== Leaf proteome of cytokinin-depleted (DEX:CKX) Arabidopsis after cold in darkness versus warm standard-light controls ==

Arabidopsis plants expressing barley cytokinin oxidase/dehydrogenase (HvCKX2) from a dexamethasone-inducible promoter were induced and then held at 5 °C in darkness for seven days. Their leaves were compared with induced plants kept at 20 °C under standard light. Cytokinin oxidase degrades cytokinins, which normally help maintain chlorophyll and chloroplast function.

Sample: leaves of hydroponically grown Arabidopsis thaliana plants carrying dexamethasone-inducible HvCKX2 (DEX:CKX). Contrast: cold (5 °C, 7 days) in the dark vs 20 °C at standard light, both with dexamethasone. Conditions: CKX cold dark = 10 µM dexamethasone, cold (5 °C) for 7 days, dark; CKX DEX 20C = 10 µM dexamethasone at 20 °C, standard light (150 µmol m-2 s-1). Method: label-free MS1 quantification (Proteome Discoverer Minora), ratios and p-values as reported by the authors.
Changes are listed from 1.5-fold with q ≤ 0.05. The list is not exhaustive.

Of 1259 proteins compared, 29 were higher and 43 lower in “CKX cold dark” than in “CKX DEX 20C”.

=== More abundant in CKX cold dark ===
RSZ22A (Serine/arginine-rich splicing factor RSZ22A): 12×; At3g01520 (Universal stress protein A-like protein): 11×; RD19A (Cysteine protease RD19A): 5×; RSZ22 (Serine/arginine-rich splicing factor RSZ22): 4.9×; At5g10160 (3-hydroxyacyl-[acyl-carrier-protein] dehydratase): 4.8×; RD29A (Low-temperature-induced 78 kDa protein): 3.7×; At3g15450 (Aluminum induced protein with YGL and LRDR motifs): 3.5×; ASN1 (Asparagine synthetase [glutamine-hydrolyzing] 1): 3.4×; At5g57040 (VOC domain-containing protein): 3.1×; At1g56220 (Dormancy-associated protein homolog 3): 3.1×; At3g61260 (Uncharacterized protein At3g61260): 2.9×.
GDI1 (Guanosine nucleotide diphosphate dissociation inhibitor 1): 2.8×; DRMH1 (Dormancy-associated protein homolog 1): 2.7×; RPL27B (Large ribosomal subunit protein eL27y): 2.7×; FKBP12 (Peptidyl-prolyl cis-trans isomerase FKBP12): 2.6×; PER12 (Peroxidase 12): 2.5×; IMDH1 (3-isopropylmalate dehydrogenase 1, chloroplastic): 2.2×; CHL (Chloroplastic lipocalin): 2.2×; PNSB2 (Photosynthetic NDH subunit of subcomplex B 2, chloroplastic): 2.2×; COR15A (Protein COLD-REGULATED 15A, chloroplastic): 2.1×; STR15 (Rhodanese-like domain-containing protein 15, chloroplastic): 2×; SBP2 (Selenium-binding protein 2): 1.9×.
HSP70-15 (Heat shock 70 kDa protein 15): 1.9×; At5g01650 (Tautomerase/MIF superfamily protein): 1.8×; AT5G19780.1: 1.8×; ERD15 (Protein EARLY RESPONSIVE TO DEHYDRATION 15): 1.8×; SBP1 (Selenium-binding protein 1): 1.7×; GSTF6 (Glutathione S-transferase F6): 1.7×; ADF3 (Actin-depolymerizing factor 3): 1.6×.

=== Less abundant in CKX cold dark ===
NIFU1 (NifU-like protein 1, chloroplastic): 9.8×; AT1G16850.1: 5.3×; EIF4B2 (Eukaryotic translation initiation factor 4B2): 5.2×; MLP43 (MLP-like protein 43): 4.4×; UREG (Urease accessory protein G): 4.1×; UEV1D (Ubiquitin-conjugating enzyme E2 variant 1D): 4×; RPL17 (Large ribosomal subunit protein bL17c): 4×; PYL1 (Abscisic acid receptor PYL1): 3.8×; CHLM (Magnesium protoporphyrin IX methyltransferase, chloroplastic): 3.7×; RPL31C (Large ribosomal subunit protein eL31x): 3.7×; AT3G12670.1: 3.2×; AAC2 (ADP,ATP carrier protein 2, mitochondrial): 3.1×; RBP47A (Polyadenylate-binding protein RBP47A): 3.1×; FUM2 (Fumarate hydratase 2): 2.8×; At3g44620 (acid phosphatase): 2.8×; RPS6 (Small ribosomal subunit protein bS6c): 2.8×; MORF8 (Multiple organellar RNA editing factor 8, chloroplastic/mitochondrial): 2.7×; PYRD (Riboflavin biosynthesis protein PYRD, chloroplastic): 2.6×.
At2g38810 (Probable histone H2A variant 2): 2.5×; GRXS17 (Monothiol glutaredoxin-S17): 2.5×; ISPH (4-hydroxy-3-methylbut-2-enyl diphosphate reductase, chloroplastic): 2.4×; CLPP6 (ATP-dependent Clp protease proteolytic subunit 6, chloroplastic): 2.4×; AT4G10750.1: 2.4×; MSRB1 (Peptide methionine sulfoxide reductase B1, chloroplastic): 2.2×; LAP2 (Leucine aminopeptidase 2, chloroplastic): 2.2×; HSP70-9 (Heat shock 70 kDa protein 9, mitochondrial): 2.1×; PETE (Plastocyanin minor isoform, chloroplastic): 2.1×; RPL37AC (Large ribosomal subunit protein eL43y): 2.1×; At5g48480 (Uncharacterized protein At5g48480): 2×; At3g16530 (Lectin-like protein At3g16530): 2×; AXS1 (UDP-D-apiose/UDP-D-xylose synthase 1): 2×; GLP1 (Germin-like protein subfamily 3 member 1): 2×; At1g16350 (Inosine-5'-monophosphate dehydrogenase 2): 1.9×; ALDH2C4 (Aldehyde dehydrogenase family 2 member C4): 1.8×; RPL27AC (Large ribosomal subunit protein uL15x): 1.7×; RPS24B (Small ribosomal subunit protein eS24y): 1.7×.
RBP45B (Polyadenylate-binding protein RBP45B): 1.6×; ATHX (Thioredoxin X, chloroplastic): 1.6×; RPS13 (Small ribosomal subunit protein uS13c): 1.6×; RGGA (RGG repeats nuclear RNA binding protein A): 1.6×; At1g66430 (Probable fructokinase-6, chloroplastic): 1.6×; NADP-ME2 (NADP-dependent malic enzyme 2): 1.5×; RPL36B (Large ribosomal subunit protein eL36y): 1.5×.

Asparagine synthetase 1 (the classic dark-inducible DIN6), dormancy-associated proteins and At3g15450 rise, consistent with sugar starvation in the dark, alongside cold and dehydration markers RD29A, COR15A and ERD15. Decreases include the chlorophyll-synthesis enzyme CHLM, plastid ribosomal proteins and the chloroplast Clp protease subunit CLPP6. The ABA receptor PYL1 is lower.